Title: Homo sapiens Zinc finger protein 232 (ZNF232)

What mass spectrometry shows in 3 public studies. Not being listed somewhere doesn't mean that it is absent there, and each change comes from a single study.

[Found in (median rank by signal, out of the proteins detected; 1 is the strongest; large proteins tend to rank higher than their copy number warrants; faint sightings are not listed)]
* Hs 578T cells; no. 1900 of 5500 (1 study)
* iPSC-derived cardiomyocytes; no. 3200 of 11000 (1 study)

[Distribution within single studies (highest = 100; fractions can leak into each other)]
* 697 cells 100, SEM cells 97, Kasumi-9 cells 97, MOLT-14 cells 93, down to PEER cells 29